Trypanosoma brucei Tb927.10.14610 (leucine-rich repeat protein (LRRP), putative)

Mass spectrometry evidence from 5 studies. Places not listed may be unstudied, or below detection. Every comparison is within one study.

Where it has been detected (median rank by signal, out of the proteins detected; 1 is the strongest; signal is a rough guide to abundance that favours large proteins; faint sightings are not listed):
- bloodstream form  #1000 of 3900 (1 study)
- cultured cells  #1500 of 3700 (4 studies, 1300 to 2500)

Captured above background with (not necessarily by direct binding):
- streptavidin pull-downs from Trypanosoma brucei bloodstream forms | CARP3-BirA* proximity labelling vs control | quantified only in CARP3-BirA* (n=3)